Rattus norvegicus [histone H3]-lysine(36) N-trimethyltransferase (Setd2)

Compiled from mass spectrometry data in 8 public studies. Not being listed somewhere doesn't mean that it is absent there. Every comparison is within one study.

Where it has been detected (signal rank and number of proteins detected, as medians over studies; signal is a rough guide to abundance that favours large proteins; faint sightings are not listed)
* R28 cells | #1700 of 4200 (1 study)
* heart primordium | #2600 of 7200 (1 study)
* primitive heart tube | #3000 of 7100 (1 study)
* medial amygdala | #2800 of 4500 (1 study)
* INS-1E cells | #6600 of 10000 (1 study)

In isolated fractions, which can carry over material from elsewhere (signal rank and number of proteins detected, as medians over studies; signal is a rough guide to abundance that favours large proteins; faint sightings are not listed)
* INS-1E cells, nucleus | #2300 of 9300 (1 study)

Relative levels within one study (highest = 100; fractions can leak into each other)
* fractions of INS-1E cells: nucleus 100, whole 10, membranes 9

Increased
* 3 days of differentiation vs undifferentiated myoblasts, in membrane-enriched fraction of rat L6 myoblast cell line differentiated into myotubes: 1.5× (n=3)
* 7-day myotubes vs undifferentiated myoblasts, in membrane-enriched fraction of rat L6 myoblast cell line differentiated into myotubes: 1.7× (n=3)

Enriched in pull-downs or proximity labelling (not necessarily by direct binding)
* UV crosslinked vs non-crosslinked, phenylephrine-treated cells, in RNA-interactome-capture pull-downs from cultured neonatal rat cardiomyocytes: 3.5× (n=2)

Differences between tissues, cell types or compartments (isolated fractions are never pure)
* nucleus vs total lysate, in Rattus norvegicus INS-1E cells: 9.1× higher (n=3)

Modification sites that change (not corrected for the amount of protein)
* S1060 phosphorylation (A0A0G2KB10): myocardial hypertrophy and fibrosis model vs control, in rat cardiac cells in an in vitro model of myocardial hypertrophy and fibrosis: 2.1× higher (n=3)
* S1804 and/or S1805 phosphorylation (A0A0G2KB10): hyperosmotic stress vs untreated, in differentiated rat L6 myotubes: 1.8× higher (n=3)
* S91 phosphorylation (A0A0G2KB10): hyperosmotic stress vs untreated, in differentiated rat L6 myotubes: 1.9× higher (n=3)